**SNP3, LSM complex subunit LSm2, Candida albicans [A0A1D8PSP7]**

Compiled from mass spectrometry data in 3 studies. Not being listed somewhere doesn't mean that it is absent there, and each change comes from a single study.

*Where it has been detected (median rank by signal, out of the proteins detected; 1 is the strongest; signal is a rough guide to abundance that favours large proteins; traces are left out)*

- cultured cells [rank 1900 of 3800 (2 studies, 1700 to 2200)]
- bone marrow-derived macrophages (Mus musculus with Candida albicans) [rank 5500 of 9300 (1 study)]

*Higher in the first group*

- Candida albicans cells | 60 min copper stress vs before copper, wild type | 2.2-fold (n=2)

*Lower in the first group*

- Candida albicans cells | gid5 deletion vs wild type | 1.6-fold (n=3)